Mrpl19 – Large ribosomal subunit protein bL19m, Rattus norvegicus

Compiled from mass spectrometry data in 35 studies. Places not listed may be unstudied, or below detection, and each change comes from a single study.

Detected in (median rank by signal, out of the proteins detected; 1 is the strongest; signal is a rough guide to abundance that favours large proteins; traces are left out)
RCS cells [rank 1300 of 3400 (1 study)]
kidney tubules [rank 1700 of 5900 (1 study)]
heart left ventricle [rank 1400 of 3300 (4 studies, 930 to 1700)]
heart [rank 1700 of 4600 (5 studies, 1300 to 2600)]
atrial cardiomyocytes [rank 1700 of 4400 (1 study)]
left ventricle [rank 2100 of 5400 (1 study)]
right ventricle [rank 2300 of 5300 (1 study)]
skeletal muscle [rank 1800 of 3400 (1 study)]
glomerulus [rank 2500 of 6200 (1 study)]
primitive heart tube [rank 2600 of 7100 (1 study)]
NR8383 cells [rank 2400 of 6000 (1 study)]
heart primordium [rank 2700 of 7200 (1 study)]
INS-1E cells [rank 3400 of 10000 (1 study)]
testis [rank 2600 of 5600 (1 study)]
kidney [rank 3000 of 7300 (3 studies, 1800 to 4300)]
R28 cells [rank 2300 of 4200 (1 study)]
right atrium [rank 2800 of 5700 (1 study)]
left atrium [rank 2900 of 5600 (1 study)]
INS-1 cells [rank 2600 of 4600 (1 study)]
spinal cord [rank 3400 of 6700 (2 studies, 2800 to 3900)]
cardiomyocytes [rank 3100 of 4700 (2 studies, 2700 to 3400)]
neurointermediate lobe of pituitary [rank 3800 of 7400 (2 studies, 3100 to 4600)]
bone marrow mesenchymal stromal cells [rank 3900 of 7300 (1 study)]
cultured neuronal cells [rank 3700 of 6300 (1 study)]
frontal cortex [rank 4100 of 6700 (1 study)]
hippocampus [rank 4800 of 8500 (2 studies, 4700 to 5000)]
lung [rank 4700 of 7600 (2 studies, 3300 to 6100)]

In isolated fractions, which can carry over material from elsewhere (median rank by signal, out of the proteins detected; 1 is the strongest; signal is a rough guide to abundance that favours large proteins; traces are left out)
liver, microsomes [rank 1200 of 5400 (1 study)]
INS-1E cells, membranes [rank 1900 of 9300 (1 study)]

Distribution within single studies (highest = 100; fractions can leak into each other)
kidney 100, skeletal muscle 86, testis 59, lung 35
fractions of INS-1E cells: membranes 100, whole 51, nucleus 48

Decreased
Tbx18 transduction vs GFP transduction, in neonatal rat ventricular myocytes in culture: 1.3-fold (n=5)

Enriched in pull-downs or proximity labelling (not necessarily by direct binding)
UV crosslinked vs non-crosslinked, phenylephrine-treated cells, in RNA-interactome-capture pull-downs from cultured neonatal rat cardiomyocytes: 3.2-fold (n=2)

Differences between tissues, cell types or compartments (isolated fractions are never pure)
membrane fraction vs total lysate, in Rattus norvegicus INS-1E cells: 1.6-fold higher (n=3)
tubules vs glomeruli, after ex vivo perifusion, in Rattus norvegicus: 2.1-fold higher (n=3)
left atrium vs left ventricle, in heart tissue of rats: 1.7-fold lower (n=3)
lung vs kidney, in Rattus norvegicus: 3.1-fold lower (n=4)
right atrium vs right ventricle, in heart tissue of rats: 1.7-fold lower (n=3)
testis vs kidney, in Rattus norvegicus: 1.6-fold lower (n=4)